# Arabidopsis thaliana At1g45015 (MD-2-related lipid recognition domain-containing protein) [AT1G45015]

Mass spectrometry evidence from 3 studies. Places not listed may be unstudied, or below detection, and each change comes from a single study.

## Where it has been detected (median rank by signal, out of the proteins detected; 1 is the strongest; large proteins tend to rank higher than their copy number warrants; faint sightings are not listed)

  root | no. 980 of 7100 (2 studies, 600 to 1400)

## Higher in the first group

  carbon starvation vs control with carbon — Arabidopsis thaliana Col-0 plants — 3.1-fold (n=4)
  nitrogen starvation vs control with nitrogen — Arabidopsis thaliana Col-0 plants — 1.8-fold (n=4)